# Ist1, IST1 homolog in Drosophila melanogaster [Q9VRY6]

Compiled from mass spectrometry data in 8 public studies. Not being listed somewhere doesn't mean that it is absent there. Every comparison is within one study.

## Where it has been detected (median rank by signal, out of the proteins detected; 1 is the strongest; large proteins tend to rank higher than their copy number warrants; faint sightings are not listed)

- prepupa | no. 1700 of 6900 (1 study)
- larva | no. 2000 of 5100 (2 studies, 1500 to 2500)
- testis | no. 2500 of 5700 (1 study)

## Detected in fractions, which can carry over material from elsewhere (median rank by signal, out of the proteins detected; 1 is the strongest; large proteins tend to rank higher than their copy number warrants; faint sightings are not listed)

- L2-4 cells, soluble nuclear extract | no. 830 of 3800 (1 study)

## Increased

- dissected guts of adult male Drosophila melanogaster | P. entomophila infection (6 h) vs uninfected | 1.9x (n=5)
- dissected guts of adult male Drosophila melanogaster | P. entomophila infection (16 h) vs uninfected | 1.9x (n=5)
- dissected guts of adult female Drosophila melanogaster | P. entomophila infection (16 h) vs uninfected | 1.5x (n=5)
- Drosophila melanogaster prepupae | Lsp2 knockdown vs control | 1.5x (n=6)

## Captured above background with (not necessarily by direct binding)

- NeutrAvidin pull-downs of biotinylated proteins from fat body of Drosophila melanogaster larvae 6 h after wing imaginal disc ablation | cytosolic V5-TurboID vs lacZ without TurboID | quantified only in cytosolic V5-TurboID (n=3)
- NeutrAvidin pull-downs of biotinylated proteins from fat body of Drosophila melanogaster larvae 0 h after wing imaginal disc ablation | cytosolic V5-TurboID vs lacZ without TurboID | quantified only in cytosolic V5-TurboID (n=3)
- NeutrAvidin pull-downs of biotinylated proteins from fat body of non-ablated Drosophila melanogaster larvae, sampled at the 0 h time point | cytosolic V5-TurboID vs lacZ without TurboID | quantified only in cytosolic V5-TurboID (n=3)
- streptavidin pull-downs from testes lysates of Drosophila expressing GFP nanobody-TurboID | Cmb:GFP with GFP nanobody-TurboID vs flies without Cmb:GFP | 2.6x (n=3)

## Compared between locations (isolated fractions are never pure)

- Drosophila melanogaster | jump muscle vs flight muscle | 1.7x higher (n=2)